# Jasmonic acid

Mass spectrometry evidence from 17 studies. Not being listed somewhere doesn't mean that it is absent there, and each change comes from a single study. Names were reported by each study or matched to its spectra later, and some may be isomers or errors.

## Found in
feces (Mus musculus) | 4 studies
plant tissue (Aconitum carmichaelii) | 1 study
several tissues (Allium macrostemon) | 1 study
edible part (Allium sativum) | 1 study
plant tissue (Amorpha fruticosa) | 1 study
mixed tissues (Ardisia japonica) | 1 study
plant tissue (Arundina graminifolia) | 1 study
plant tissue (Astragalus membranaceus) | 1 study
plant tissue (Bassia scoparia) | 1 study
plant tissue (Begonia cucullata) | 1 study
plant tissue (Bergenia purpurascens) | 1 study
plant tissue (Boehmeria nivea) | 1 study
plant tissue (Broussonetia papyrifera) | 1 study
several tissues (Callistemon rigidus) | 1 study
plant tissue (Calystegia hederacea) | 1 study
plant tissue (Camellia sinensis) | 1 study
mixed tissues (Carica papaya) | 1 study
feces (Ceratotherium simum simum) | 1 study
plant tissue (Cercis glabra) | 1 study
plant tissue (Cheniella glauca) | 1 study
plant tissue (Clematis chinensis) | 1 study
plant tissue (Coffea arabica) | 1 study
several tissues (Coriandrum sativum) | 1 study
mixed tissues (Crataegus pinnatifida) | 1 study
plant tissue (Cucurbita moschata) | 1 study
edible part (Daucus carota) | 1 study
plant tissue (Erythrina variegata) | 1 study
plant extract (Euphorbiaceae) | 1 study
mixed tissues (Ficus carica) | 1 study
feces (Homo sapiens) | 1 study
plant tissue (Hypericum longistylum) | 1 study
plant tissue (Indigofera bungeana) | 1 study
edible part (Lactuca sativa) | 1 study
whole plant (Leonurus japonicus) | 1 study
plant tissue (Lespedeza thunbergii subsp. formosa) | 1 study
plant tissue (Lycium chinense) | 1 study
plant tissue (Manihot esculenta) | 1 study
several tissues (Melia azedarach) | 1 study
several tissues (Nephrolepis auriculata) | 1 study
several tissues (Nyssa sinensis) | 1 study
edible part (Ocimum basilicum) | 1 study
flag leaf (Oryza sativa) | 1 study
leaf (Oryza sativa) | 1 study
several tissues (Osmanthus fragrans) | 1 study
plant tissue (Perilla frutescens) | 1 study
plant tissue (Persicaria chinensis) | 1 study
seed (Phaseolus lunatus) | 1 study
plant tissue (Pithecellobium dulce) | 1 study
plant tissue (Platycodon grandiflorus) | 1 study
plant tissue (Portulaca oleracea) | 1 study
several tissues (Pterocarpus macrocarpus) | 1 study
several tissues (Punica granatum) | 1 study
plant tissue (Quercus aliena) | 1 study
several tissues (Raphanus sativus) | 1 study
plant tissue (Rhynchosia volubilis) | 1 study
plant tissue (Robinia pseudoacacia) | 1 study
plant tissue (Rosa multiflora) | 1 study
plant tissue (Rostellularia procumbens) | 1 study
mixed tissues (Sagittaria trifolia) | 1 study
plant tissue (Salix chienii) | 1 study
plant tissue (Schisandra chinensis) | 1 study
plant tissue (Scutellaria barbata) | 1 study
plant tissue (Sedum alfredii) | 1 study
plant tissue (Selaginella moellendorffii) | 1 study
fruit endocarp (Solanum lycopersicum) | 1 study
fruit locular tissue (Solanum lycopersicum) | 1 study
fruit skin (Solanum lycopersicum) | 1 study
plant tissue (Solanum nigrum) | 1 study
several tissues (Solidago canadensis) | 1 study
root (Sorghum bicolor) | 1 study
plant tissue (Stachyurus yunnanensis) | 1 study
mixed tissues (Syzygium hancei) | 1 study
plant tissue (Tamarindus indica) | 1 study
mixed tissues (Taxus wallichiana) | 1 study
mixed tissues (Toxicodendron succedaneum) | 1 study
plant tissue (Wisteria sinensis) | 1 study
several tissues (Zea mays) | 1 study
feces (microbial community with Mus musculus) | 1 study
feces (microbial community with Equus quagga) | 1 study
feces (microbial community with Gorilla gorilla) | 1 study
feces (microbial community with Hylobates lar) | 1 study
feces (microbial community with Pan troglodytes) | 1 study
small intestine lumen (microbial community with Homo sapiens) | 1 study
stool (microbial community with Homo sapiens) | 1 study